# Pseudomonas aeruginosa Putative TRAP-type C4-dicarboxylate transport (PA14_15200)

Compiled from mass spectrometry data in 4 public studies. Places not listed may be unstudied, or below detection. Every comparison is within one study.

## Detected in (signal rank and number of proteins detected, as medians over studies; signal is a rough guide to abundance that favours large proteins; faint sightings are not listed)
- pellicle biofilm | rank 380 of 1800 (1 study)
- cultured cells | rank 1700 of 2700 (4 studies, 1100 to 2200)

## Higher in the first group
- Pseudomonas aeruginosa UCBPP-PA14 cells in MOPS minimal medium | nutrient-replete growth vs 48 h nitrogen starvation | 1.8x (n=4)